Protein-L-isoaspartate O-methyltransferase (PCMT1), Oryctolagus cuniculus

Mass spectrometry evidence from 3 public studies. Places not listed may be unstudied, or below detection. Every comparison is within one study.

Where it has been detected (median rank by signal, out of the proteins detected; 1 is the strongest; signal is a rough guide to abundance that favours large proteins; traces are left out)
heart left ventricle  no. 580 of 4300 (1 study)
seminal plasma  no. 240 of 460 (1 study)

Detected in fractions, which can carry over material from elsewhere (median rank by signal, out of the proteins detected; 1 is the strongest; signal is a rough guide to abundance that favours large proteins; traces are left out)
brain, extracellular vesicles  no. 280 of 1600 (1 study)